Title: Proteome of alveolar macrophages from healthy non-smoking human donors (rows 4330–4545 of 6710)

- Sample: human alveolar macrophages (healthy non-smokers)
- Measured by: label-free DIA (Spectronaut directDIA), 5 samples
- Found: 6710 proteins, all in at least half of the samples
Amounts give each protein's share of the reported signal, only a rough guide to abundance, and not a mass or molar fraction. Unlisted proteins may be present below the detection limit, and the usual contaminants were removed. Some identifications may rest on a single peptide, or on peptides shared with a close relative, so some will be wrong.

- AK1, Adenylate kinase isoenzyme 1 — 4.5 ppm
- BAG2, BAG family molecular chaperone regulator 2 — 4.5 ppm
- POM121, Nuclear envelope pore membrane protein POM 121 — 4.5 ppm
- PUM1, Pumilio homolog 1 — 4.5 ppm
- HEXIM1, Protein HEXIM1 — 4.4 ppm
- TEP1, Telomerase protein component 1 — 4.4 ppm
- POGZ, Pogo transposable element with ZNF domain — 4.4 ppm
- FOXRED1, FAD-dependent oxidoreductase domain-containing protein 1 — 4.4 ppm
- MTMR10, Myotubularin-related protein 10 — 4.4 ppm
- MTMR1, Phosphatidylinositol-3-phosphate phosphatase MTMR1 — 4.4 ppm
- NDUFAF5, Arginine-hydroxylase NDUFAF5, mitochondrial — 4.4 ppm
- ACTRT2, Actin-related protein T2 — 4.4 ppm
- COL1A1, Collagen alpha-1(I) chain — 4.4 ppm
- ARL6IP4, ADP-ribosylation factor-like protein 6-interacting protein 4 — 4.4 ppm
- AASDHPPT, L-aminoadipate-semialdehyde dehydrogenase-phosphopantetheinyl transferase — 4.4 ppm
- AURKAIP1, Small ribosomal subunit protein mS38 — 4.4 ppm
- ARL3, ADP-ribosylation factor-like protein 3 — 4.4 ppm
- SELENOS, Selenoprotein S — 4.4 ppm
- USP11, Ubiquitin carboxyl-terminal hydrolase 11 — 4.4 ppm
- DSG3, Desmoglein-3 — 4.4 ppm
- PIPOX, Peroxisomal sarcosine oxidase — 4.4 ppm
- MVK, Mevalonate kinase — 4.4 ppm
- DDX50, ATP-dependent RNA helicase DDX50 — 4.4 ppm
- TMEM231, Transmembrane protein 231 — 4.4 ppm
- TMEM115, Transmembrane protein 115 — 4.4 ppm
- LRRFIP2, Leucine-rich repeat flightless-interacting protein 2 — 4.4 ppm
- CFDP1, Craniofacial development protein 1 — 4.3 ppm
- PPIL4, Peptidyl-prolyl cis-trans isomerase-like 4 — 4.3 ppm
- TRAPPC2/TRAPPC2B, Trafficking protein particle complex subunit 2 — 4.3 ppm
- GPR107, Protein GPR107 — 4.3 ppm
- QTRT2, Queuine tRNA-ribosyltransferase accessory subunit 2 — 4.3 ppm
- CCDC91, Coiled-coil domain-containing protein 91 — 4.3 ppm
- APOC3, Apolipoprotein C-III — 4.3 ppm
- LILRB1, Leukocyte immunoglobulin-like receptor subfamily B member 1 — 4.3 ppm
- GABARAPL2, Gamma-aminobutyric acid receptor-associated protein-like 2 — 4.3 ppm
- GMDS, GDP-mannose 4,6 dehydratase — 4.3 ppm
- MTRES1, Mitochondrial transcription rescue factor 1 — 4.3 ppm
- ELOA, Elongin-A — 4.3 ppm
- QRICH1, Transcriptional regulator QRICH1 — 4.3 ppm
- NR3C1, Glucocorticoid receptor — 4.3 ppm
- IL1RAP, Interleukin-1 receptor accessory protein — 4.3 ppm
- NUPR1, Nuclear protein 1 — 4.3 ppm
- KIF13A, Kinesin-like protein KIF13A — 4.3 ppm
- KRR1, KRR1 small subunit processome component homolog — 4.3 ppm
- MDP1, Magnesium-dependent phosphatase 1 — 4.3 ppm, seen in 4 of 5
- STAMBP, STAM-binding protein — 4.2 ppm
- POLR2G, DNA-directed RNA polymerase II subunit RPB7 — 4.2 ppm
- ERI3, ERI1 exoribonuclease 3 — 4.2 ppm
- LGALS7, Galectin-7 — 4.2 ppm
- NFKB2, Nuclear factor NF-kappa-B p100 subunit — 4.2 ppm
- STARD7, StAR-related lipid transfer protein 7, mitochondrial — 4.2 ppm
- MRPL32, Large ribosomal subunit protein bL32m — 4.2 ppm
- PHF3, PHD finger protein 3 — 4.2 ppm
- ITGA6, Integrin alpha-6 — 4.2 ppm
- OGFRL1, Opioid growth factor receptor-like protein 1 — 4.2 ppm
- SNX14, Sorting nexin-14 — 4.2 ppm
- PTPN2, Tyrosine-protein phosphatase non-receptor type 2 — 4.2 ppm
- MRPL34, Large ribosomal subunit protein bL34m — 4.2 ppm
- DMAC1, Distal membrane-arm assembly complex protein 1 — 4.2 ppm
- SHOC2, Leucine-rich repeat protein SHOC-2 — 4.1 ppm
- CNOT7, CCR4-NOT transcription complex subunit 7 — 4.1 ppm
- TMEM87B, Transmembrane protein 87B — 4.1 ppm
- SRCAP, Helicase SRCAP — 4.1 ppm
- PPBP, Platelet basic protein — 4.1 ppm
- ARL15, ADP-ribosylation factor-like protein 15 — 4.1 ppm
- HSPA13, Heat shock 70 kDa protein 13 — 4.1 ppm
- AKR1B10, Aldo-keto reductase family 1 member B10 — 4.1 ppm
- PLEKHM2, Pleckstrin homology domain-containing family M member 2 — 4.1 ppm
- TSPAN3, Tetraspanin-3 — 4.1 ppm
- PHKB, Phosphorylase b kinase regulatory subunit beta — 4.1 ppm
- YIPF1, Protein YIPF1 — 4.1 ppm
- ATRX, Transcriptional regulator ATRX — 4.1 ppm
- ARL11, ADP-ribosylation factor-like protein 11 — 4.1 ppm
- MYO1B, Unconventional myosin-Ib — 4.1 ppm
- SELENOO, Protein adenylyltransferase SelO, mitochondrial — 4 ppm
- PRRC2A, Protein PRRC2A — 4 ppm
- CKLF, Chemokine-like factor — 4 ppm
- BORCS8, BLOC-1-related complex subunit 8 — 4 ppm
- TBC1D13, TBC1 domain family member 13 — 4 ppm
- TMCC3, Transmembrane and coiled-coil domain protein 3 — 4 ppm
- CHD2, Chromodomain-helicase-DNA-binding protein 2 — 4 ppm
- CBLB, E3 ubiquitin-protein ligase CBL-B — 4 ppm
- CLN8, Protein CLN8 — 4 ppm
- BNIP3L, BCL2/adenovirus E1B 19 kDa protein-interacting protein 3-like — 4 ppm
- VPS37C, Vacuolar protein sorting-associated protein 37C — 4 ppm
- ALG8, Dolichyl pyrophosphate Glc1Man9GlcNAc2 alpha-1,3-glucosyltransferase — 4 ppm
- HSPA14, Heat shock 70 kDa protein 14 — 4 ppm
- EXOSC7, Exosome complex component RRP42 — 4 ppm
- ZNF706, Zinc finger protein 706 — 4 ppm
- MAP4K5, Mitogen-activated protein kinase kinase kinase kinase 5 — 4 ppm
- UBL3, Ubiquitin-like protein 3 — 4 ppm
- GTF3C2, General transcription factor 3C polypeptide 2 — 4 ppm
- GALK2, N-acetylgalactosamine kinase — 4 ppm
- AMBP, Protein AMBP — 4 ppm
- MPI, Mannose-6-phosphate isomerase — 4 ppm
- PRAF2, PRA1 family protein 2 — 4 ppm
- CREBBP, CREB-binding protein — 4 ppm
- UPRT, Uracil phosphoribosyltransferase homolog — 4 ppm
- TRIO, Triple functional domain protein — 4 ppm
- ZC3HC1, Zinc finger C3HC-type protein 1 — 4 ppm
- FKBP9, Peptidyl-prolyl cis-trans isomerase FKBP9 — 4 ppm
- GTF3C1, General transcription factor 3C polypeptide 1 — 4 ppm
- HYCC1, Hyccin — 4 ppm
- WDR45B, WD repeat domain phosphoinositide-interacting protein 3 — 4 ppm
- MVB12A, Multivesicular body subunit 12A — 4 ppm
- POLR1C, DNA-directed RNA polymerases I and III subunit RPAC1 — 4 ppm
- NCBP3, Nuclear cap-binding protein subunit 3 — 4 ppm
- ERI1, 3'-5' exoribonuclease 1 — 3.9 ppm
- POLR2I, DNA-directed RNA polymerase II subunit RPB9 — 3.9 ppm
- NME7, Nucleoside diphosphate kinase homolog 7 — 3.9 ppm
- AMDHD2, N-acetylglucosamine-6-phosphate deacetylase — 3.9 ppm
- TM7SF3, Transmembrane 7 superfamily member 3 — 3.9 ppm
- COX19, Cytochrome c oxidase assembly protein COX19 — 3.9 ppm
- CMBL, Carboxymethylenebutenolidase homolog — 3.9 ppm
- MBLAC2, Acyl-coenzyme A thioesterase MBLAC2 — 3.9 ppm
- CD36, Platelet glycoprotein 4 — 3.9 ppm
- MUC1, Mucin-1 — 3.9 ppm
- RHOB, Rho-related GTP-binding protein RhoB — 3.9 ppm
- RALGAPA2, Ral GTPase-activating protein subunit alpha-2 — 3.9 ppm
- EPS8, Epidermal growth factor receptor kinase substrate 8 — 3.9 ppm
- ANKLE2, Ankyrin repeat and LEM domain-containing protein 2 — 3.9 ppm
- CD151, CD151 antigen — 3.9 ppm
- KIAA0513, Uncharacterized protein KIAA0513 — 3.9 ppm
- SHPK, Sedoheptulokinase — 3.9 ppm, seen in 4 of 5
- RIPK2, Receptor-interacting serine/threonine-protein kinase 2 — 3.9 ppm
- FBXO7, F-box only protein 7 — 3.9 ppm
- QTRT1, Queuine tRNA-ribosyltransferase catalytic subunit 1 — 3.9 ppm
- DHX8, ATP-dependent RNA helicase DHX8 — 3.9 ppm
- SQLE, Squalene monooxygenase — 3.9 ppm
- CYFIP2, Cytoplasmic FMR1-interacting protein 2 — 3.9 ppm
- POP1, Ribonucleases P/MRP protein subunit POP1 — 3.9 ppm
- RHBDD1, Rhomboid-related protein 4 — 3.9 ppm
- INTS5, Integrator complex subunit 5 — 3.9 ppm
- PGM2L1, Glucose 1,6-bisphosphate synthase — 3.9 ppm
- NELFE, Negative elongation factor E — 3.9 ppm
- IGHV3-74, Immunoglobulin heavy variable 3-74 — 3.9 ppm
- CARHSP1, Calcium-regulated heat-stable protein 1 — 3.9 ppm
- UTP6, U3 small nucleolar RNA-associated protein 6 homolog — 3.9 ppm
- MAP7, Ensconsin — 3.9 ppm
- CTDP1, RNA polymerase II subunit A C-terminal domain phosphatase — 3.9 ppm
- NUDCD1, NudC domain-containing protein 1 — 3.9 ppm
- RIOX1, Ribosomal oxygenase 1 — 3.9 ppm
- SCRN2, Secernin-2 — 3.9 ppm
- ST3GAL1, CMP-N-acetylneuraminate-beta-galactosamide-alpha-2,3-sialyltransferase 1 — 3.9 ppm
- NAT1, Arylamine N-acetyltransferase 1 — 3.8 ppm
- HECTD1, E3 ubiquitin-protein ligase HECTD1 — 3.8 ppm
- HSPBP1, Hsp70-binding protein 1 — 3.8 ppm
- SLC25A32, Solute carrier family 25 member 32 — 3.8 ppm
- ATRAID, All-trans retinoic acid-induced differentiation factor — 3.8 ppm
- SRD5A3, Polyprenal reductase — 3.8 ppm
- CFB, Complement factor B — 3.8 ppm
- ZMIZ1, Zinc finger MIZ domain-containing protein 1 — 3.8 ppm
- YTHDC1, YTH domain-containing protein 1 — 3.8 ppm
- MED23, Mediator of RNA polymerase II transcription subunit 23 — 3.8 ppm
- WIPI2, WD repeat domain phosphoinositide-interacting protein 2 — 3.8 ppm
- CCDC12, Coiled-coil domain-containing protein 12 — 3.8 ppm
- CLIP2, CAP-Gly domain-containing linker protein 2 — 3.8 ppm
- MOB2, MOB kinase activator 2 — 3.8 ppm
- THBD, Thrombomodulin — 3.8 ppm
- COX11, Cytochrome c oxidase assembly protein COX11, mitochondrial — 3.8 ppm
- SLC31A2, Protein SLC31A2 — 3.8 ppm
- TMEM128, Transmembrane protein 128 — 3.8 ppm
- TSPAN31, Tetraspanin-31 — 3.8 ppm
- AFG2A, ATPase family gene 2 protein homolog A — 3.8 ppm
- RNF114, E3 ubiquitin-protein ligase RNF114 — 3.8 ppm
- KCNAB1, Voltage-gated potassium channel subunit beta-1 — 3.8 ppm
- CHLSN, Protein cholesin — 3.8 ppm
- GEMIN4, Gem-associated protein 4 — 3.8 ppm
- ISCA1, Iron-sulfur cluster assembly 1 homolog, mitochondrial — 3.8 ppm
- NOP16, Nucleolar protein 16 — 3.7 ppm
- TRMT112, Multifunctional methyltransferase subunit TRM112-like protein — 3.7 ppm
- TFCP2, Alpha-globin transcription factor CP2 — 3.7 ppm
- MRPL42, Large ribosomal subunit protein mL42 — 3.7 ppm
- FASTKD1, FAST kinase domain-containing protein 1, mitochondrial — 3.7 ppm
- SURF6, Surfeit locus protein 6 — 3.7 ppm
- INTS10, Integrator complex subunit 10 — 3.7 ppm
- NUDCD2, NudC domain-containing protein 2 — 3.7 ppm
- SLC25A30, Kidney mitochondrial carrier protein 1 — 3.7 ppm
- GNG5, Guanine nucleotide-binding protein G(I)/G(S)/G(O) subunit gamma-5 — 3.7 ppm
- TPPP3, Tubulin polymerization-promoting protein family member 3 — 3.7 ppm
- TMEM123, Porimin — 3.7 ppm
- LPCAT4, Lysophospholipid acyltransferase LPCAT4 — 3.7 ppm
- MTHFR, Methylenetetrahydrofolate reductase (NADPH) — 3.7 ppm
- TBC1D10B, TBC1 domain family member 10B — 3.7 ppm
- CD37, Leukocyte antigen CD37 — 3.7 ppm
- AKAP10, A-kinase anchor protein 10, mitochondrial — 3.7 ppm
- PSTPIP1, Proline-serine-threonine phosphatase-interacting protein 1 — 3.7 ppm
- LRRK1, Leucine-rich repeat serine/threonine-protein kinase 1 — 3.7 ppm
- THEM4, Acyl-coenzyme A thioesterase THEM4 — 3.7 ppm
- PTRHD1, Putative peptidyl-tRNA hydrolase PTRHD1 — 3.7 ppm
- TRMT61A, tRNA (adenine(58)-N(1))-methyltransferase catalytic subunit TRMT61A — 3.6 ppm
- TRMT2A, tRNA (uracil-5-)-methyltransferase homolog A — 3.6 ppm
- GTF3C4, General transcription factor 3C polypeptide 4 — 3.6 ppm
- PON1, Serum paraoxonase/arylesterase 1 — 3.6 ppm
- EXOSC1, Exosome complex component CSL4 — 3.6 ppm
- TAB1, TGF-beta-activated kinase 1 and MAP3K7-binding protein 1 — 3.6 ppm
- DNAAF10, Dynein axonemal assembly factor 10 — 3.6 ppm
- CUTC, Copper homeostasis protein cutC homolog — 3.6 ppm
- LTN1, E3 ubiquitin-protein ligase listerin — 3.6 ppm
- SIGLEC7, Sialic acid-binding Ig-like lectin 7 — 3.6 ppm
- MRPL57, Large ribosomal subunit protein mL63 — 3.6 ppm
- TPPP, Tubulin polymerization-promoting protein — 3.6 ppm
- PDPK1, 3-phosphoinositide-dependent protein kinase 1 — 3.6 ppm
- FAM20B, Glycosaminoglycan xylosylkinase — 3.6 ppm
- MERTK, Tyrosine-protein kinase Mer — 3.6 ppm
- SFXN4, Sideroflexin-4 — 3.6 ppm
- CD86, T-lymphocyte activation antigen CD86 — 3.6 ppm
- JMJD6, Bifunctional arginine demethylase and lysyl-hydroxylase JMJD6 — 3.6 ppm
- IPO8, Importin-8 — 3.6 ppm
- MTMR9, Myotubularin-related protein 9 — 3.6 ppm
- CBX5, Chromobox protein homolog 5 — 3.6 ppm
- TFB2M, Dimethyladenosine transferase 2, mitochondrial — 3.6 ppm
- ZC3H7A, Zinc finger CCCH domain-containing protein 7A — 3.5 ppm
- RFC2, Replication factor C subunit 2 — 3.5 ppm
- CMC4, Cx9C motif-containing protein 4 — 3.5 ppm
- ALG10/ALG10B, Dol-P-Glc:Glc(2)Man(9)GlcNAc(2)-PP-Dol alpha-1,2-glucosyltransferase — 3.5 ppm